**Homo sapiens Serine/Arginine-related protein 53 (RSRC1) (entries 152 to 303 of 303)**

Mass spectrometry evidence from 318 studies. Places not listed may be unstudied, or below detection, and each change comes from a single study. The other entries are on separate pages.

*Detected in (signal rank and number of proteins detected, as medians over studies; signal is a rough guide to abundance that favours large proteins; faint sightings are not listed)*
- A549 cells (Homo sapiens with Simian adenovirus Y25 with Severe acute respiratory syndrome coronavirus 2)  #4100 of 6400 (1 study)
- NB4 cells  #4000 of 6000 (1 study)
- Flp-In T-REx 293 cells  #4700 of 8300 (1 study)
- SET-2 cells  #4000 of 5900 (1 study)
- SW1463 cells  #4800 of 8600 (1 study)
- urothelial cells (Homo sapiens with BK polyomavirus)  #4500 of 7500 (1 study)
- A549-hACE2 cells  #4200 of 6700 (1 study)
- iPSC-derived cardiac cells  #4300 of 6800 (1 study)
- MEG-01 cells  #4500 of 7400 (1 study)
- A549-hACE2 cells (Homo sapiens with Severe acute respiratory syndrome coronavirus 2)  #4300 of 6700 (1 study)
- MV4-11 cells  #4300 of 6700 (5 studies, 1700 to 4700)
- RS4;11 cells  #4000 of 5800 (1 study)
- Hep3B2.1-7 cells  #4200 of 6600 (1 study)
- GAMG cells  #4500 of 7400 (1 study)
- OCI-AML5 cells  #4000 of 5900 (1 study)
- medulloblastoma  #4600 of 7700 (2 studies, 4500 to 4700)
- medulloblastoma tumor  #4800 of 8300 (1 study)
- placenta barrier model  #4500 of 7200 (1 study)
- HFFF-TERT fibroblasts (Homo sapiens with Human betaherpesvirus 5)  #4400 of 7000 (2 studies, 3600 to 5300)
- PC-3 cells  #4600 of 7600 (3 studies, 4200 to 5000)
- colon organoids  #4600 of 7500 (1 study)
- induced pluripotent stem cells  #4700 of 7700 (8 studies, middle half 4400 to 5000)
- prostate cancer cells  #5300 of 9600 (1 study)
- HMC3 cells  #4800 of 8100 (2 studies, 4700 to 5000)
- SKM-1 cells  #4200 of 6000 (1 study)
- Huh7 cells  #4600 of 7400 (5 studies, 3500 to 5200)
- TEX cells  #4500 of 6800 (1 study)
- microglia  #4600 of 7200 (1 study)
- Calu-3 cells (Homo sapiens with Severe acute respiratory syndrome coronavirus 2)  #4700 of 7400 (1 study)
- BT-549 cells  #4300 of 6100 (2 studies, 3300 to 5200)
- foreskin fibroblasts  #4700 of 7200 (1 study)
- WM239A cells  #4700 of 7200 (1 study)
- iPSC-derived dopaminergic neurons  #5200 of 8800 (1 study)
- NCI-H1568 cells  #4700 of 7200 (1 study)
- SKOV3-IP1 cells  #4400 of 6300 (1 study)
- pericytes (Homo sapiens with Severe acute respiratory syndrome coronavirus 2)  #4500 of 6500 (1 study)
- A-498 cells  #4800 of 7400 (1 study)
- kidney tubular epithelial cells  #5400 of 9200 (1 study)
- TT cells  #5000 of 8100 (1 study)
- A431 cells  #5000 of 8000 (2 studies, 4800 to 5200)
- iPSC-derived midbrain progenitor cells  #4600 of 6700 (1 study)
- pancreatic neuroendocrine neoplasm  #4700 of 7000 (1 study)
- U-87 MG cells  #4900 of 7400 (1 study)
- NCI-H1975 cells  #5100 of 7900 (1 study)
- HFFF2 cells (Homo sapiens with Human betaherpesvirus 5)  #4800 of 6800 (1 study)
- THP-1 macrophages (Homo sapiens with Vaccinia virus)  #4900 of 7200 (1 study)
- THP-1 macrophages  #4900 of 7100 (1 study)
- EBC-1 cells  #4900 of 7100 (1 study)
- SK-MEL-147 cells  #5200 of 8000 (1 study)
- BLM cells  #5200 of 7700 (1 study)
- melanoma cells  #5100 of 7400 (1 study)
- lentoid bodies  #5500 of 8700 (1 study)
- LPS141 cells  #5500 of 8200 (1 study)
- cultured cancer cells  #5600 of 8300 (1 study)
- trophectoderm-like cells  #5800 of 8600 (1 study)
- ovarian tumor  #6200 of 8900 (1 study)
- colorectal tumor  #6700 of 10000 (1 study)
- D283 Med cells  #6600 of 9600 (1 study)

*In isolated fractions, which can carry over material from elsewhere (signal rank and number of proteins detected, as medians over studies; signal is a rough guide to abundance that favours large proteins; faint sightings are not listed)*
- KU812 cells, RNA-binding proteome  #270 of 1400 (1 study)
- HEK293F cells, nucleus  #1100 of 5100 (1 study)
- RPE1 cells, chromatin  #1100 of 4600 (1 study)
- HEK293 cells, chromatin  #1100 of 4500 (1 study)

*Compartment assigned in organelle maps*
- nucleus  U2OS cells, NCI-H1568 cells, NCI-H1975 cells, NCI-H2009 cells, NCI-H727 cells, Flp-In 293 cells, HEK293 cells, iNeurons, CFBE41o- cells
- nucleosol  HCC827 cells, MCF7 cells, NCI-H322 cells

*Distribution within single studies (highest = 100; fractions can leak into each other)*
- embryoid bodies 100, induced pluripotent stem cells 87, foreskin fibroblasts 52
- embryoid bodies 100, embryonic stem cells 75, foreskin fibroblasts 53
- EBV B lymphoblastoid cells cell surface 100, REH cells cell surface 75, BV-173 cells cell surface 27, SUP-B15 cells cell surface 16
- COR-L24 cells 100, KYSE-270 cells 94, SU.86.86 cells 71, TT cells 44
- PH5CH hepatocytes 100, HuH-1 cells 91, PLC/PRF/5 cells 89, Hep3B cells 87, down to SNU-387 cells 23
- MIA PaCa-2 cells 100, PANC-1 cells 88, AsPC-1 cells 66, HPAC cells 42, down to SW1990 cells 21
- PH5CH cells 100, HuH-1 cells 92, PLC/PRF/5 cells 89, Hep3B cells 87, down to SNU-387 cells 23
- fractions of neural stem cells: nucleus 100, whole 37, cytosol 25

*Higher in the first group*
- embryoid bodies differentiated from human H9 embryonic stem cells vs human H9 embryonic stem cells | embryoid body differentiation vs undifferentiated stem cells | 1.3-fold (n=3)
- human HEK293T cells | chronic heat stress 39 °C for 1 day vs 37 °C, Hsp90α knockout | 1.5-fold (n=3)
- human HEK293T cells | chronic heat stress 39 °C for 4 days vs 37 °C, Hsp90α knockout | 1.7-fold (n=3)
- human induced pluripotent stem cells 201B7 vs human dermal fibroblasts HDF1388 in culture | iPSC 201B7 vs parental dermal fibroblasts | 1.5-fold (n=3)
- human MCF-7 breast cancer cells FACS-sorted from 3D spheroids | co-culture with neural progenitor cells vs spheroids alone | 1.5-fold (n=4)
- human MIA PaCa-2 pancreatic cancer cells | hydroxychloroquine vs water control | quantified only in HCQ (n=3)

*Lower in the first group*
- human 1BR3-hTERT immortalized fibroblasts | 6 Gy irradiation (48 h) vs untreated, in PBRM1 knockout cells | 1.4-fold (n=2)
- human 22Rv1 prostate cancer cells vs human RWPE-1 benign prostate epithelial cells | 22Rv1 prostate cancer cells vs benign RWPE-1 cells, both in MEM | 1.7-fold (n=3)
- human A549 lung adenocarcinoma cells | bleomycin (60 ug/mL, 72 h) vs DMSO control | 1.6-fold (n=5)
- human A549-ACE2 cells | DZNep vs vehicle, SARS-CoV-2 infected | quantified only in SARS-CoV-2 vehicle (n=4)
- human HEK293T cells | MG132 vs DMSO in complete medium | 1.7-fold (n=4)
- human HEK293T cells | MG132 vs DMSO in cysteine-free medium | 1.9-fold (n=4)
- human HL-60 acute myeloid leukemia cells | venetoclax-azacitidine resistant subline vs parental | 1.9-fold (n=4)
- human IMR90 lung fibroblasts | replicative senescence vs proliferative cells | 1.9-fold (n=4)
- H9 human embryonic stem cells differentiating into induced neurons by NGN2 induction | day 1 vs day 0 of neuronal differentiation | 1.8-fold (n=2)
- H9 human embryonic stem cells differentiating into induced neurons by NGN2 induction | day 2 vs day 0 of neuronal differentiation | 1.6-fold (n=2)
- H9 human embryonic stem cells differentiating into induced neurons by NGN2 induction | day 8 vs day 0 of neuronal differentiation | 2.5-fold (n=2)
- H9 human embryonic stem cells differentiating into induced neurons by NGN2 induction | day 10 vs day 0 of neuronal differentiation | 2.1-fold (n=2)
- H9 human embryonic stem cells differentiating into induced neurons by NGN2 induction | day 12 vs day 0 of neuronal differentiation | 1.7-fold (n=2)
- human iPSC-derived cells carrying doxycycline-inducible NGN2, cultured feeder-free | day 7 of neuronal induction vs undifferentiated iPSCs | 1.6-fold (n=3)
- human iPSC-derived cells carrying doxycycline-inducible NGN2, cultured feeder-free | day 14 of neuronal induction vs undifferentiated iPSCs | 1.7-fold (n=3)
- human iPSC-derived cardiomyocytes | day 60 vs day 5 of maturation, wild type | 3.4-fold (n=3)
- human iPSC-derived cardiomyocytes | day 60 vs day 5 of maturation, cTnC D65A mutant | 4.3-fold (n=3)
- human KOLF2.1J iPSCs differentiated into neurons in culture | day 14 of neuronal differentiation vs undifferentiated iPSCs | 2-fold (n=5)
- human KOLF2.1J iPSCs differentiated into neurons in culture | day 21 of neuronal differentiation vs undifferentiated iPSCs | 2.8-fold (n=5)
- human KOLF2.1J iPSCs differentiated into neurons in culture | day 28 of neuronal differentiation vs undifferentiated iPSCs | 3.3-fold (n=5)
- human Ff-I01 iPSCs differentiated into hepatocyte-like cells in 2D culture | day 21 of differentiation vs day 0 iPSCs | 1.6-fold (n=3)
- human K029A melanoma cells | chronic BRAF-inhibitor resistant vs parental, both DMSO-treated | 1.4-fold (n=3)
- human MCF7 breast cancer cells | long-term estrogen-deprived (LTED) vs parental, both serum-starved and unstimulated | 1.8-fold (n=3)
- human MDA-MB-231 breast cancer cells | palbociclib (7 days) vs DMSO, in serum-containing medium | 1.4-fold (n=2)
- human MM1.S multiple myeloma cells | dexamethasone plus spironolactone 10 µM vs solvent control | 2.1-fold (n=4)
- human MOLM-14 acute myeloid leukemia cells | 100 nM crenolanib vs DMSO control | 1.3-fold (n=3)
- human PC3 prostate cancer cells vs human RWPE-1 benign prostate epithelial cells | PC3 prostate cancer cells vs benign RWPE-1 cells, both in MEM | 1.9-fold (n=3)
- human ReNcell neural stem cells differentiated into neurons | day 18 vs day 0 of neuronal induction, 2D culture | 1.5-fold (n=2)
- human SEM B-cell acute lymphoblastic leukemia cells carrying an auxin-inducible degron on CTCF | CTCF degradation by IAA (24 h) vs untreated | 1.6-fold (n=3)
- human SEM B-cell acute lymphoblastic leukemia cells carrying an auxin-inducible degron on CTCF | CTCF degradation by IAA (48 h) vs untreated | 2-fold (n=3)
- human SH-SY5Y neuroblastoma cells | retinoic acid then retinoic acid plus TPA in 10% FBS for 6 days vs undifferentiated | 2.3-fold (n=3)
- human SH-SY5Y neuroblastoma cells | retinoic acid in 3% FBS for 6 days vs undifferentiated | 4.5-fold (n=3)
- human SKOV3-IP1 ovarian cancer cells | 500 nM decitabine vs untreated | quantified only in control (n=3)
- human U1 promonocytic cells latently infected with HIV-1 | DON vs untreated | 1.3-fold (n=3)
- human U1 promonocytic cells latently infected with HIV-1 | DON plus prostratin vs untreated | 1.3-fold (n=3)
- human U937 promonocytic cells | DON vs untreated | 1.5-fold (n=3)
- human U937 promonocytic cells | DON plus prostratin vs untreated | 1.5-fold (n=3)

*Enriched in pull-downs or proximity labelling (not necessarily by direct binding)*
- streptavidin pull-downs of biotinylated proteins from human AD-293 cells transiently expressing BirA* fusions, grown with biotin | BirA*-TLK2 pull-down vs BirA* alone | 3.1-fold (n=9)
- BioID streptavidin pull-downs of BirA*-ARGLU1 from human Flp-In T-REx 293 cells vs streptavidin pull-downs of BirA* control from human Flp-In T-REx 293 cells | BirA*-ARGLU1 pull-down vs BirA* alone, both vehicle-treated | 36-fold (n=2)
- streptavidin BioID pull-downs from human HEK293 T-REx Flp-In cells | METTL3-BirA* (C-terminal) pull-down vs BirA* alone | 2.1-fold (n=4)
- streptavidin pull-downs of biotinylated proteins from human HCT116 cells | BioID2-CLUH vs GFP-BioID2 | 2.6-fold (n=3)
- streptavidin pull-downs of biotinylated proteins from human HEK293 Flp-In T-REx cells expressing FLAG-TurboID constructs | full-length RNPS1-TurboID vs NLS-TurboID control | quantified only in RNPS1 full-length (n=4)
- streptavidin pull-downs of biotinylated proteins from human HEK293 Flp-In T-REx cells expressing Myc-UltraID constructs | full-length RNPS1-UltraID vs NLS-UltraID control | quantified only in RNPS1 full-length (n=4)
- streptavidin pull-downs from human HEK293 cells | tLT330-BirA*Flag pull-down vs BirA*Flag alone | 3.2-fold (n=3)
- pull-downs with recombinant AMP-Rlig1 from lysates of human HEK293 Rlig1-knockout cells vs pull-downs with beads alone from lysates of human HEK293 Rlig1-knockout cells | AMP-Rlig1 pull-down vs bead control, unstressed cells | quantified only in AMP-Rlig1 (n=3)
- pull-downs with recombinant K57A-Rlig1 from lysates of human HEK293 Rlig1-knockout cells vs pull-downs with beads alone from lysates of human HEK293 Rlig1-knockout cells | K57A-Rlig1 pull-down vs bead control, unstressed cells | quantified only in K57A-Rlig1 (n=3)
- streptavidin bead pull-downs from lysate of human INA-6 myeloma cells | probe BG135 pull-down vs control beads | quantified only in probe BG135 (n=3)
- streptavidin bead pull-downs from lysate of human INA-6 myeloma cells | probe BG137 pull-down vs control beads | quantified only in probe BG137 (n=3)
- nucleic acid affinity pull-downs from lysates of human THP-1 cells | poly(I:C) vs poly(C) | 2.3-fold (n=4)
- BioID proximity-labelled proteins from human T-REx HEK293 cells | NS5 BioID vs negative control | 8.2-fold (n=4)

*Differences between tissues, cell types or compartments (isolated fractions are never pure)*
- Homo sapiens | cancer-associated fibroblasts vs cancer cell lines | 2.7-fold lower (n=3)
- Homo sapiens CD4+ T cells | nucleus vs cytosol, resting cells | 3.4-fold higher (n=3)
- Homo sapiens cultured cells | nucleus vs cytoplasm in mock-infected cells | 21-fold higher (n=4)
- Homo sapiens | fibroblasts vs iPSCs | 1.6-fold lower (n=3)
- Homo sapiens | foreskin fibroblasts vs HS980 embryonic stem cells | 1.5-fold lower (n=3)
- Homo sapiens HEK293F cells | nuclear fraction vs cytoplasmic fraction | 25-fold higher (n=4)
- human HEK293T cells expressing cleavable epitope-tagged REEP5 | microsomes vs cell lysate | 1.5-fold lower (n=3)
- Homo sapiens | HLE cells vs PH5CH hepatocytes | 2.2-fold lower (n=3)
- human neural stem cells | nucleus vs whole cell input | 2.7-fold higher (n=4)
- human neural stem cells | nucleus vs cytosol | 3.8-fold higher (n=4)

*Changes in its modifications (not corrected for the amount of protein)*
- S116 and/or S118 and/or S120 phosphorylation (Q96IZ7): human PANC-1 pancreatic carcinoma cells | vvDD-IL2 vaccinia virus infection vs mock | 1.6-fold higher (n=4)
- S12 phosphorylation (Q96IZ7): human retinal pigment epithelial cells | USP7 inhibitor (2 h) vs untreated | 1.4-fold higher (n=3)
- S12 phosphorylation (Q96IZ7): human retinal pigment epithelial cells | okadaic acid vs untreated | 1.6-fold higher (n=3)
- S331 phosphorylation (Q96IZ7): human cardiac myocytes (HCM) in culture | 10% serum (10 min) vs untreated | 1.7-fold lower (n=4)
- S5 phosphorylation (Q96IZ7): human pluripotent stem cells differentiating into cerebral organoids | 4 days vs 0 min of differentiation | 1.5-fold higher (n=4)
- S5 and/or S6 phosphorylation (Q96IZ7): human HCT116 cells | Salmonella infection (2 h) vs uninfected | 2-fold higher (n=3)
- S5 and/or T8 phosphorylation (Q96IZ7): human retinal pigment epithelial cells | USP7 inhibitor (2 h) vs untreated | 1.6-fold higher (n=3)
- S5 and/or T8 phosphorylation (Q96IZ7): human retinal pigment epithelial cells | okadaic acid vs untreated | 1.6-fold higher (n=3)
- S52 phosphorylation (Q96IZ7): human SW837 colorectal cancer cells | MRTX1257 (72 h) vs DMSO | 2-fold higher (n=4)
- S6 phosphorylation (Q96IZ7): human RPE1 epithelial cells | DYRK1B-SFB overexpression (doxycycline, 36 h) vs DYRK1B control line | 1.5-fold lower (n=2)
- S6 phosphorylation (Q96IZ7): human pluripotent stem cells differentiating into cerebral organoids | 4 days vs 0 min of differentiation | 1.5-fold higher (n=4)
- S6 phosphorylation (Q96IZ7): human pluripotent stem cells differentiating into cerebral organoids | 8 days vs 0 min of differentiation | 1.5-fold higher (n=4)
- S61 phosphorylation (Q96IZ7): human PANC-1 pancreatic carcinoma cells | vvDD-IL2 vaccinia virus infection vs mock | 1.6-fold higher (n=4)
- S61 phosphorylation (Q96IZ7): human pluripotent stem cells differentiating into cerebral organoids | 8 days vs 0 min of differentiation | 1.4-fold higher (n=4)